Title: Smcr8 SMCR8-C9orf72 complex subunit, Rattus norvegicus

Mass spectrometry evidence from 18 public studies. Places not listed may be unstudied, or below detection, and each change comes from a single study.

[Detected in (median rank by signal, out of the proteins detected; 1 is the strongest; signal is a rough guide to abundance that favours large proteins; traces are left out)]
- frontal cortex — no. 2500 of 6700 (1 study)
- spinal cord — no. 2700 of 6700 (2 studies, 2000 to 3400)
- hippocampus — no. 2700 of 6800 (4 studies, 2200 to 4100)
- neurointermediate lobe of pituitary — no. 3200 of 7400 (2 studies, 2200 to 4200)
- medial prefrontal cortex — no. 2500 of 4500 (1 study)
- medial amygdala — no. 2700 of 4500 (1 study)
- NR8383 cells — no. 3500 of 6000 (1 study)
- cardiomyocytes — no. 3400 of 5500 (1 study)
- heart — no. 3800 of 6700 (1 study)
- cortical neurons — no. 3300 of 4700 (1 study)
- INS-1E cells — no. 4900 of 10000 (1 study)
- nucleus accumbens — no. 3800 of 5900 (2 studies, 2500 to 5000)
- left atrium — no. 3800 of 5600 (1 study)
- right atrium — no. 3900 of 5700 (1 study)

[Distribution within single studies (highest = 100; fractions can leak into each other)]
- fractions of INS-1E cells: membranes 100, whole 64, cytoplasm 50, nucleus 29

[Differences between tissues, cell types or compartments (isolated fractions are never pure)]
- cytoplasm vs total lysate, in Rattus norvegicus INS-1E cells: 1.6-fold lower (n=3)
- nucleus vs total lysate, in Rattus norvegicus INS-1E cells: 2.2-fold lower (n=3)

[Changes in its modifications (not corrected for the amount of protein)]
- S470 phosphorylation (D3ZJR6): hyperosmotic stress vs untreated, in differentiated rat L6 myotubes: 1.7-fold lower (n=3)
- S488 phosphorylation (D3ZJR6): DNP vs untreated, in differentiated rat L6 myotubes: 2.8-fold higher (n=4)
- S488 phosphorylation (D3ZJR6): aripiprazole vs untreated, in differentiated rat L6 myotubes: 3.6-fold higher (n=4)
- S488 phosphorylation (D3ZJR6): AICAR and A-769662 vs untreated, in differentiated rat L6 myotubes: 2.5-fold higher (n=3)
- S488 phosphorylation (D3ZJR6): thapsigargin vs untreated, in differentiated rat L6 myotubes: 2.5-fold higher (n=4)
- S488 phosphorylation (D3ZJR6): hyperosmotic stress vs untreated, in differentiated rat L6 myotubes: 2.1-fold higher (n=3)
- S491 phosphorylation (D3ZJR6): DNP vs untreated, in differentiated rat L6 myotubes: 3.2-fold higher (n=4)
- S491 phosphorylation (D3ZJR6): aripiprazole vs untreated, in differentiated rat L6 myotubes: 3.8-fold higher (n=4)
- S491 phosphorylation (D3ZJR6): AICAR and A-769662 vs untreated, in differentiated rat L6 myotubes: 2.8-fold higher (n=3)
- S491 phosphorylation (D3ZJR6): thapsigargin vs untreated, in differentiated rat L6 myotubes: 2.5-fold higher (n=4)
- S491 phosphorylation (D3ZJR6): hyperosmotic stress vs untreated, in differentiated rat L6 myotubes: 2-fold higher (n=3)
- S497 phosphorylation (D3ZJR6): thapsigargin vs untreated, in differentiated rat L6 myotubes: 2.1-fold lower (n=4)